**ALDH5A1, Succinate-semialdehyde dehydrogenase, Oryctolagus cuniculus**

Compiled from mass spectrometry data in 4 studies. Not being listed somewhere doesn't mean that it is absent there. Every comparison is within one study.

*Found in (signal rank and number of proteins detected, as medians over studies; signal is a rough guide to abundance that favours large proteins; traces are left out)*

• heart left ventricle — no. 290 of 4300 (1 study)
• liver (Oryctolagus cuniculus with Rabbit haemorrhagic disease virus) — no. 250 of 1200 (1 study)
• liver — no. 400 of 800 (3 studies, 180 to 420)